## ENAH (Protein enabled homolog) in Homo sapiens (entries 1 to 294 of 882)

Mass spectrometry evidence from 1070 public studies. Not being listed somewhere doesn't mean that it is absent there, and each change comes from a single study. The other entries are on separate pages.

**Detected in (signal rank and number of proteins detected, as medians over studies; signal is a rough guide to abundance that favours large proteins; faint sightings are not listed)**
- bone marrow mesenchymal stromal cells: rank 260 of 4800 (2 studies, 85 to 440)
- iPSC-derived astrocytes (Homo sapiens with JC polyomavirus): rank 340 of 7600 (1 study)
- SaOS-2 cells: rank 370 of 7000 (1 study)
- QH cells: rank 280 of 3500 (1 study)
- MEL202 R625G-DEG cells: rank 470 of 7900 (1 study)
- Hep3B2.1-7 cells: rank 440 of 6600 (1 study)
- embryoid bodies: rank 460 of 7200 (1 study)
- A-498 cells: rank 470 of 7400 (1 study)
- GSC456 glioblastoma stem cells: rank 480 of 7000 (1 study)
- iPSC-derived neural cells: rank 520 of 8300 (1 study)
- bone marrow-derived mesenchymal stromal cells: rank 150 of 650 (1 study)
- synovial fibroblasts: rank 390 of 4100 (2 studies, 270 to 510)
- telencephalic organoids: rank 470 of 5900 (1 study)
- hESC-derived organoids: rank 550 of 7200 (1 study)
- NLF cells: rank 390 of 3600 (1 study)
- granulosa cells: rank 430 of 4000 (4 studies, 140 to 750)
- HD-MB03 cells: rank 450 of 4300 (2 studies, 330 to 570)
- COR-L24 cells: rank 650 of 8500 (1 study)
- SK-N-SH cells (Homo sapiens with Severe acute respiratory syndrome coronavirus 2): rank 490 of 4600 (1 study)
- ovarian clear cell carcinoma cells: rank 570 of 6100 (1 study)
- NIH:OVCAR-3 cells: rank 510 of 4900 (1 study)
- U251 cells: rank 540 of 5400 (3 studies, 510 to 560)
- NBL-S cells: rank 460 of 3900 (1 study)
- SK-N-SH cells (Homo sapiens with West Nile virus): rank 420 of 3200 (1 study)
- SK-N-SH cells (Homo sapiens with Japanese encephalitis virus): rank 430 of 3200 (1 study)
- ERα-CALUX cells: rank 530 of 4700 (1 study)
- neural stem cell spheroids: rank 400 of 2600 (1 study)
- neuroepithelial stem cells: rank 450 of 3200 (1 study)
- ACH-3P cells: rank 400 of 2600 (1 study)
- bone marrow mesenchymal progenitor cells: rank 460 of 3500 (1 study)
- Expi293F cells: rank 460 of 3400 (1 study)
- myoblasts (Homo sapiens with Zika virus): rank 460 of 3300 (1 study)
- SCC13 cells: rank 540 of 4400 (1 study)
- myoblasts: rank 480 of 3400 (1 study)
- MRC-5 cells (Homo sapiens with Simian adenovirus Y25 with Severe acute respiratory syndrome coronavirus 2): rank 640 of 5900 (1 study)
- HFFF2 cells: rank 680 of 6700 (1 study)
- SK-N-SH cells: rank 480 of 3300 (1 study)
- H9 embryonic stem cells: rank 570 of 4600 (1 study)
- stem cell-derived cerebral organoids: rank 630 of 5600 (1 study)
- SK-N-BE(2) cells (Homo sapiens with Human alphaherpesvirus 3): rank 640 of 5600 (1 study)
- KGN cells: rank 550 of 4100 (3 studies, 330 to 750)
- fibroblasts (Homo sapiens with Murine respirovirus): rank 760 of 7300 (1 study)
- neural stem cells: rank 810 of 8400 (2 studies, 580 to 1000)
- JHOC-5 cells: rank 750 of 6900 (2 studies, 620 to 870)
- LGG275 astrocytoma cells: rank 660 of 5300 (1 study)
- SK-N-BE(2) cells: rank 740 of 6600 (2 studies, 620 to 860)
- osteoblasts: rank 780 of 7100 (1 study)
- BeWo b30 cells: rank 590 of 4000 (1 study)
- BT-549 cells: rank 720 of 5900 (4 studies, 520 to 860)
- induced pluripotent stem cells: rank 790 of 7000 (20 studies, middle half 680 to 990)
- stem cell-derived islets: rank 650 of 4700 (1 study)
- HK-2 cells (Homo sapiens with Severe acute respiratory syndrome coronavirus 2): rank 620 of 4300 (1 study)
- pluripotent stem cell-derived neurons: rank 610 of 4100 (1 study)
- skull bone marrow: rank 630 of 4300 (1 study)
- HEK293T cells (Homo sapiens with Severe acute respiratory syndrome coronavirus 2): rank 700 of 5200 (1 study)
- double-positive cells: rank 750 of 5800 (1 study)
- neural progenitor cells: rank 750 of 5700 (5 studies, 470 to 920)
- Mast97 cells: rank 930 of 8700 (1 study)
- urothelial cells: rank 870 of 7500 (1 study)
- 293T cells (Homo sapiens with Severe acute respiratory syndrome coronavirus 2): rank 880 of 7600 (1 study)
- KM12SM cells: rank 830 of 6700 (1 study)
- urothelial cells (Homo sapiens with BK polyomavirus): rank 890 of 7500 (1 study)
- SH-SY5Y cells: rank 880 of 7300 (14 studies, middle half 600 to 1200)
- KURAMOCHI cells: rank 740 of 5100 (1 study)
- HEK293T cells: rank 750 of 5200 (47 studies, middle half 580 to 1100)
- luminal progenitor cells: rank 790 of 5800 (1 study)
- IMR-32 cells: rank 590 of 3200 (1 study)
- trophoblast stem cells: rank 760 of 5200 (2 studies, 680 to 850)
- Merkel cell carcinoma xenograft tumor (Homo sapiens with Mus musculus): rank 1100 of 11000 (1 study)
- NT2-D1 cells: rank 740 of 4800 (1 study)
- Hs 578T cells: rank 810 of 5600 (2 studies, 260 to 1400)
- 293T cells: rank 790 of 5400 (2 studies, 680 to 900)
- NCI-H1975 cells: rank 800 of 5500 (2 studies, 760 to 850)
- Flp-In T-REx 293 cells: rank 990 of 8300 (1 study)
- mammary epithelial and breast cancer cell lines: rank 720 of 4300 (1 study)
- HaCaT cells (Homo sapiens with Human alphaherpesvirus 1): rank 840 of 5800 (1 study)
- HAP1 cells: rank 930 of 7100 (11 studies, middle half 690 to 1300)
- coronary artery smooth muscle cells: rank 670 of 3600 (2 studies, 550 to 780)
- urothelial tumor cells: rank 680 of 3700 (1 study)
- aortic smooth muscle cells: rank 810 of 5300 (1 study)
- ReN-derived astrocytes: rank 540 of 2300 (1 study)
- differentiated neural progenitor cells: rank 860 of 5900 (1 study)
- Huh7 cells (Homo sapiens with Severe acute respiratory syndrome coronavirus 2): rank 860 of 5900 (2 studies, 590 to 1100)
- iPSC-derived astrocytes: rank 920 of 6800 (4 studies, 480 to 3700)
- NT2 cells: rank 880 of 6100 (2 studies, 860 to 890)
- CHLA-266 cells: rank 590 of 2700 (1 study)
- CHME3 cells: rank 700 of 3800 (1 study)
- induced hepatocytes: rank 870 of 5900 (1 study)
- Ewing sarcoma cells: rank 970 of 7300 (1 study)
- iPSC-derived cardiomyocyte differentiation culture: rank 750 of 4400 (1 study)
- HCC38 cells: rank 350 of 960 (1 study)
- colon cancer cells: rank 900 of 6100 (1 study)
- spleen: rank 650 of 3200 (1 study)
- cervical squamous cell carcinoma cells: rank 920 of 6300 (1 study)
- KCNR cells: rank 1100 of 8700 (1 study)
- K029A cells: rank 940 of 6600 (1 study)
- SNU-387 cells: rank 920 of 6300 (2 studies, 840 to 1000)
- A2780 cells: rank 990 of 7300 (3 studies, 760 to 1200)
- Huh7 cells: rank 960 of 6900 (13 studies, middle half 670 to 1200)
- MAST109 cells: rank 1100 of 8700 (1 study)
- medulloblastoma tumor: rank 1100 of 8300 (1 study)
- hepatic stellate cells: rank 930 of 6400 (1 study)
- OVCAR-3 cells: rank 1000 of 7300 (3 studies, 750 to 1300)
- embryonic stem cells: rank 990 of 7100 (6 studies, 540 to 1600)
- pericytes (Homo sapiens with Severe acute respiratory syndrome coronavirus 2): rank 950 of 6500 (1 study)
- Huh7 cells (Homo sapiens with MERS coronavirus): rank 980 of 6900 (1 study)
- PNT1A cells: rank 860 of 5300 (1 study)
- bronchial epithelial cells (Homo sapiens with Severe acute respiratory syndrome-related coronavirus): rank 870 of 5400 (1 study)
- fibroblasts: rank 900 of 5700 (6 studies, 690 to 2200)
- glioblastoma cells: rank 960 of 6400 (5 studies, 530 to 1600)
- ABC-1 cells: rank 690 of 3300 (1 study)
- prostate cancer organoids: rank 1000 of 7100 (1 study)
- HCCLM3 cells: rank 920 of 5800 (1 study)
- chorionic villus: rank 310 of 680 (1 study)
- 1BR3-hTERT cells: rank 1000 of 7400 (1 study)
- brainstem organoids: rank 660 of 3000 (1 study)
- differentiated neurons: rank 690 of 3200 (1 study)
- BT-20 cells: rank 950 of 6000 (2 studies, 890 to 1000)
- bronchial epithelial cells (Homo sapiens with Severe acute respiratory syndrome coronavirus 2): rank 890 of 5400 (1 study)
- HEK293 Flp-In cells: rank 1100 of 8400 (1 study)
- trophectoderm-like cells: rank 1100 of 8600 (1 study)
- AC16 cells (Homo sapiens with Severe acute respiratory syndrome coronavirus 2): rank 810 of 4400 (1 study)
- astrocytes (Homo sapiens with Severe acute respiratory syndrome coronavirus 2): rank 930 of 5600 (1 study)
- cancer-associated fibroblasts: rank 1000 of 6700 (2 studies, 790 to 1300)
- HFFF-TERT fibroblasts (Homo sapiens with Human betaherpesvirus 5): rank 1000 of 7000 (2 studies, 930 to 1200)
- pericytes (Homo sapiens with Human immunodeficiency virus 1 with Severe acute respiratory syndrome coronavirus 2): rank 1000 of 6500 (1 study)
- Huh7 xenograft tumor (Homo sapiens with Mus musculus): rank 830 of 4400 (1 study)
- articular chondrocytes: rank 790 of 4000 (2 studies, 350 to 1200)
- prostate cancer cells: rank 1100 of 7100 (3 studies, 210 to 1900)
- OECM-1 cells: rank 1000 of 6700 (1 study)
- Huh7 cells (Homo sapiens with SARS coronavirus): rank 1000 of 6500 (1 study)
- induced neurons: rank 980 of 5900 (5 studies, 910 to 2200)
- A549-hACE2 cells (Homo sapiens with Severe acute respiratory syndrome coronavirus 2): rank 1100 of 6700 (1 study)
- renal proximal tubular epithelial cells: rank 1100 of 7500 (1 study)
- iPSC-derived neuronal cells: rank 1100 of 7600 (1 study)
- neurons: rank 980 of 5800 (1 study)
- neuroblastoma cells: rank 670 of 2700 (2 studies, 450 to 890)
- SUM159PT cells: rank 970 of 5600 (5 studies, 830 to 1900)
- ARPE-19 cells: rank 1000 of 6600 (2 studies, 1000 to 1100)
- A549-ACE2 cells (Homo sapiens with Severe acute respiratory syndrome coronavirus 2): rank 980 of 5700 (3 studies, 760 to 1600)
- iPSC-derived cardiomyocytes: rank 1000 of 6000 (7 studies, 610 to 2400)
- astrocytes (Homo sapiens with Human immunodeficiency virus 1 with Severe acute respiratory syndrome coronavirus 2): rank 980 of 5600 (1 study)
- A549 cells (Homo sapiens with Human adenovirus C serotype 5): rank 980 of 5600 (1 study)
- liver endothelial cells: rank 1200 of 8400 (1 study)
- blood outgrowth endothelial cells: rank 1200 of 8300 (1 study)
- urothelial tumoroids: rank 820 of 3800 (1 study)
- patient-derived glioblastoma cells: rank 850 of 4100 (1 study)
- WM239A cells: rank 1100 of 7200 (1 study)
- A549-ACE2 cells: rank 1000 of 5700 (3 studies, 910 to 1700)
- bone marrow stromal stem cells: rank 810 of 3700 (1 study)
- oral squamous cell carcinoma tissue: rank 550 of 1700 (1 study)
- HFFF2 cells (Homo sapiens with Human betaherpesvirus 5): rank 1100 of 6800 (1 study)
- T-REx-293 cells: rank 1100 of 7100 (2 studies, 1100 to 1200)
- SCaBER cells: rank 1000 of 5400 (1 study)
- thoracic aorta: rank 1100 of 6800 (1 study)
- QBI-293 cells: rank 1100 of 7000 (1 study)
- A549-hACE2 cells: rank 1100 of 6700 (1 study)
- metastatic pancreatic ductal adenocarcinoma tumor: rank 1100 of 7000 (1 study)
- C-28/I2 cells: rank 850 of 3800 (1 study)
- tumor: rank 1100 of 6200 (1 study)
- cortex-derived Silk-Ovarioids: rank 330 of 580 (1 study)
- skin tumor: rank 1100 of 6500 (1 study)
- synovial membrane: rank 1200 of 7000 (1 study)
- renal proximal tubular epithelial cells (Homo sapiens with BK polyomavirus): rank 1200 of 7500 (1 study)
- LUHMES cells: rank 960 of 4700 (2 studies, 820 to 1100)
- mammary xenograft tumor (Homo sapiens with Mus musculus): rank 1300 of 8100 (1 study)
- H1975 cells: rank 760 of 3000 (1 study)
- BEAS-2B cells: rank 1000 of 5100 (2 studies, 780 to 1200)
- iPSC-derived cortical neurons: rank 1000 of 5500 (2 studies, 610 to 1500)
- SU-DIPGXIII cells: rank 720 of 2600 (1 study)
- cultured breast cell line: rank 1200 of 6900 (1 study)
- HEK293 cells: rank 1100 of 5900 (49 studies, middle half 790 to 1400)
- meninges: rank 780 of 3100 (1 study)
- Huh1 cells: rank 1100 of 5900 (2 studies, 720 to 1400)
- head and neck squamous cell carcinoma tumor: rank 1400 of 9200 (1 study)
- HFF-1 cells (Homo sapiens with Monkeypox virus): rank 780 of 3000 (1 study)
- brain endothelial cells: rank 1300 of 8500 (1 study)
- valve interstitial cells: rank 1200 of 7600 (1 study)
- cerebral organoids: rank 1000 of 5400 (9 studies, middle half 860 to 1100)
- kidney endothelial cells: rank 1300 of 8500 (1 study)
- glioblastoma stem cells: rank 830 of 3400 (1 study)
- epithelial cells: rank 760 of 2900 (1 study)
- colon submucosa/wall: rank 780 of 3000 (1 study)
- lung endothelial cells: rank 1300 of 8500 (1 study)
- BT-474 cells: rank 1100 of 5800 (4 studies, 680 to 2200)
- KM12C cells: rank 1200 of 6800 (1 study)
- NCI-H1650 cells: rank 840 of 3300 (1 study)
- testis: rank 1100 of 5700 (1 study)
- PC-3 cells: rank 1200 of 6400 (9 studies, middle half 890 to 1800)
- BJ-5ta cells: rank 1200 of 6400 (1 study)
- 1321N1 cells: rank 1500 of 11000 (1 study)
- iPSC-derived myoblasts: rank 1100 of 5700 (1 study)
- mesangial cells: rank 1200 of 6800 (1 study)
- midbrain organoids: rank 980 of 4400 (2 studies, 490 to 1500)
- iPSC-derived neurons: rank 1200 of 6800 (6 studies, 870 to 2800)
- HUVEC-CS cells: rank 1200 of 5900 (1 study)
- SK-N-BE(2)-C cells: rank 1000 of 4700 (1 study)
- medulloblastoma: rank 1300 of 7700 (2 studies, 1000 to 1600)
- SiHa cells (Homo sapiens with Human papillomavirus type 16): rank 940 of 3900 (1 study)
- iPSC-derived midbrain progenitor cells: rank 1200 of 6700 (1 study)
- pericytes: rank 1200 of 6500 (1 study)
- lentoid bodies: rank 1400 of 8700 (1 study)
- H4 cells: rank 1100 of 5100 (1 study)
- iPS cells: rank 950 of 3800 (4 studies, 870 to 1000)
- LNCaP AI cells: rank 1300 of 6700 (1 study)
- ovarian tumor: rank 1300 of 7300 (3 studies, 950 to 1700)
- T24 cells: rank 1400 of 7700 (2 studies, 1300 to 1400)
- brain organoids (Homo sapiens with Oropouche virus): rank 1100 of 5200 (1 study)
- tumor pericytes: rank 1200 of 5600 (1 study)
- kidney tubular epithelial cells: rank 1500 of 9200 (1 study)
- BE(2)-C cells: rank 1200 of 5400 (2 studies, 950 to 1400)
- MRC-5 cells: rank 1100 of 4700 (2 studies, 620 to 1500)
- HFFF-TERT fibroblasts (Homo sapiens with Vaccinia virus): rank 1300 of 6900 (2 studies, 940 to 1700)
- cardiac endothelial cells: rank 1500 of 8400 (1 study)
- MDA-MB-468 cells: rank 1200 of 6200 (4 studies, 1100 to 3000)
- osteosarcoma cells: rank 1300 of 7100 (1 study)
- SK-OV-3 cells: rank 1100 of 4400 (4 studies, 260 to 1800)
- iPSC-derived podocytes: rank 930 of 3400 (1 study)
- HFFF-TERT fibroblasts: rank 1300 of 6900 (2 studies, 960 to 1700)
- Ramos cells: rank 1200 of 5500 (4 studies, 810 to 1900)
- VCaP cells: rank 1300 of 6300 (2 studies, 1100 to 1500)
- medulla-derived Silk-Ovarioids: rank 390 of 580 (1 study)
- AC16 cells: rank 1300 of 6500 (2 studies, 1100 to 1500)
- hepatocyte-like cells: rank 920 of 3300 (1 study)
- D283 Med cells: rank 1600 of 9600 (1 study)
- NB1 cells: rank 1500 of 8300 (2 studies, 900 to 2100)
- cortical organoids: rank 1100 of 4900 (4 studies, 470 to 1300)
- OV81.2 cells: rank 1400 of 7200 (1 study)
- A549 cells (Homo sapiens with Influenza B virus): rank 1200 of 5300 (1 study)
- TT cells: rank 1500 of 8100 (1 study)
- OVSAHO cells: rank 1200 of 5000 (1 study)
- choroid plexus organoids: rank 1300 of 6300 (1 study)
- SK-MEL-28 cells: rank 1700 of 11000 (1 study)
- HCC1937 cells: rank 1000 of 4100 (1 study)
- U-87 MG cells: rank 1500 of 7900 (2 studies, 1400 to 1600)
- iPSC-derived midbrain dopaminergic neurons: rank 1400 of 6800 (2 studies, 1100 to 1600)
- A375 cells: rank 1300 of 5900 (14 studies, middle half 860 to 1800)
- RD cells: rank 1500 of 7700 (2 studies, 1200 to 1700)
- LX-2 cells: rank 1400 of 7300 (2 studies, 510 to 2300)
- MFM223 and MDA-MB-231 cells: rank 1400 of 6900 (1 study)
- MDA-MB-436 cells: rank 680 of 1600 (1 study)
- NCI-H23 cells: rank 1300 of 6100 (2 studies, 890 to 1700)
- hTERT RPE-1 cells: rank 1400 of 7100 (3 studies, 1300 to 1400)
- Ewing sarcoma xenograft tumors (Homo sapiens with Mus musculus): rank 1300 of 5600 (1 study)
- foreskin fibroblasts: rank 930 of 3000 (3 studies, 620 to 2100)
- Flp-In 293 cells: rank 1500 of 7700 (1 study)
- SW620 cells: rank 1400 of 6700 (4 studies, 1200 to 2600)
- PC-3 and PC-3M cells: rank 880 of 2600 (1 study)
- SNU-C5 cells (Homo sapiens with Escherichia coli): rank 1600 of 9100 (1 study)
- DKFZ-BT66 cells: rank 1300 of 5700 (1 study)
- Huh-7 Lunet cells: rank 890 of 2700 (1 study)
- ChiPS4 cells: rank 1100 of 3900 (1 study)
- mesenchymal stem cells: rank 1200 of 4800 (4 studies, 420 to 1900)
- MD55A3 cells: rank 1500 of 7700 (1 study)
- BxPC-3 cells: rank 1000 of 3300 (3 studies, 980 to 1000)
- HFF-1 cells: rank 1200 of 4700 (4 studies, 830 to 1700)
- A549 cells: rank 1400 of 6200 (27 studies, middle half 1100 to 1600)
- glioma stem cells: rank 1500 of 7000 (3 studies, 980 to 2300)
- brain: rank 1200 of 5100 (3 studies, 1200 to 1300)
- C-33 A cells: rank 650 of 1400 (1 study)
- OVCAR-8 cells: rank 1400 of 6000 (3 studies, 780 to 2400)
- U2OS cells: rank 1200 of 5000 (19 studies, middle half 860 to 1700)
- podocytes: rank 910 of 2700 (2 studies, 640 to 1200)
- IGROV1 cells: rank 1300 of 5200 (1 study)
- HaCaT cells: rank 1200 of 4900 (6 studies, 870 to 1500)
- adipose-derived stem cells: rank 980 of 3100 (1 study)
- aortic endothelial cells: rank 1400 of 6100 (2 studies, 1200 to 1600)
- pancreatic cancer cells: rank 1400 of 6300 (3 studies, 1100 to 1800)
- hepatic progenitor cells: rank 1000 of 3400 (1 study)
- DAOY cells: rank 1400 of 5900 (2 studies, 910 to 1900)
- SUIT-2 cells: rank 900 of 2500 (1 study)
- olfactory neuroepithelial cells: rank 980 of 2900 (1 study)
- pancreatic stroma: rank 810 of 2000 (1 study)
- HPDE cells: rank 920 of 2500 (1 study)
- A1847 cells: rank 1200 of 4400 (1 study)
- differentiated SH-SY5Y cells: rank 660 of 1300 (1 study)
- dental pulp stem cells: rank 1200 of 4400 (1 study)
- HMEC-1 cells: rank 1100 of 3300 (1 study)
- SNU-C5 cells: rank 1600 of 8000 (1 study)
- HEK293A cells: rank 1200 of 4400 (1 study)
- HUVEC: rank 1600 of 7500 (4 studies, 1100 to 2000)
- iPSC-derived cardiac cells: rank 1500 of 6800 (1 study)
- pancreatic cancer cell lines: rank 1100 of 3500 (1 study)
- A549 cells (Homo sapiens with Severe acute respiratory syndrome coronavirus 2): rank 1200 of 4100 (4 studies, 610 to 1500)
- IMR-90 cells: rank 1600 of 7500 (1 study)
- cardiac fibroblasts: rank 1100 of 3200 (2 studies)
- bronchial epithelial cells: rank 1300 of 4600 (2 studies, 760 to 1800)
- frontal lobe: rank 1000 of 3000 (1 study)
- KYSE-270 cells: rank 1700 of 8300 (1 study)
- DU145 cells: rank 1500 of 6200 (2 studies, 1400 to 1600)
- LNCaP-abl cells: rank 820 of 1900 (1 study)
- fibroblasts (Homo sapiens with human cytomegalovirus): rank 1500 of 6600 (1 study)
- dermal fibroblasts: rank 1400 of 5300 (10 studies, middle half 900 to 1700)
- iPSC-derived dopaminergic neurons: rank 1800 of 8800 (1 study)